At2g27290 At2g27290, Arabidopsis thaliana

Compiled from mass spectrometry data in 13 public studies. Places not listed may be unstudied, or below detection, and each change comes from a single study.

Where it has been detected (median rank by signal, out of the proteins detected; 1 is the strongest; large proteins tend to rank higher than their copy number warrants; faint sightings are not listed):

• seedling [no. 2300 of 5200 (4 studies, 1500 to 4400)]
• rosette [no. 2200 of 4600 (2 studies, 1800 to 2600)]
• shoot [no. 2900 of 6100 (2 studies, 1500 to 4200)]
• whole plant [no. 3100 of 4600 (3 studies, 1800 to 3700)]

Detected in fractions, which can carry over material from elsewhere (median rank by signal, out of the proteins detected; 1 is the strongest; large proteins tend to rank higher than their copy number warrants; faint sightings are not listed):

• shoot, thylakoids [no. 260 of 2600 (1 study)]
• leaf, thylakoid membranes [no. 490 of 2000 (1 study)]

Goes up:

• whole seedlings of Arabidopsis thaliana Col-0 grown 3 days in the dark | 72 h white light vs 0 h (etiolated) | 2.2× (n=3)
• whole seedlings of Arabidopsis thaliana Col-0 grown 3 days in the dark | 96 h white light vs 0 h (etiolated) | 2.3× (n=3)

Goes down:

• Arabidopsis thaliana Col-0 plants | nitrogen starvation vs control with nitrogen | 3.3× (n=4)
• Arabidopsis thaliana plants | carbon starvation vs control with carbon, in atg8 nine-gene mutant | quantified only in atg8 control (n=4)